# Homo sapiens CACNG7 (Voltage-dependent calcium channel gamma-7 subunit)

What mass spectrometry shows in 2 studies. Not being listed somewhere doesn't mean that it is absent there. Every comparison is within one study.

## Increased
day 3 of neuronal differentiation vs undifferentiated iPSCs [human KOLF2.1J iPSCs differentiated into neurons in culture]: quantified only in day 3 (n=5)
day 7 of neuronal differentiation vs undifferentiated iPSCs [human KOLF2.1J iPSCs differentiated into neurons in culture]: quantified only in day 7 (n=5)
day 10 of neuronal differentiation vs undifferentiated iPSCs [human KOLF2.1J iPSCs differentiated into neurons in culture]: quantified only in day 10 (n=5)
day 14 of neuronal differentiation vs undifferentiated iPSCs [human KOLF2.1J iPSCs differentiated into neurons in culture]: quantified only in day 14 (n=5)
day 21 of neuronal differentiation vs undifferentiated iPSCs [human KOLF2.1J iPSCs differentiated into neurons in culture]: quantified only in day 21 (n=5)

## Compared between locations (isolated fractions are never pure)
density fraction 7 (mitochondria-enriched EVs) vs fraction 4 (endo-lysosomal-enriched EVs) [extracellular vesicles isolated by density gradient from postmortem brain tissue of individuals with Alzheimer's disease]: 1.8-fold higher (n=8)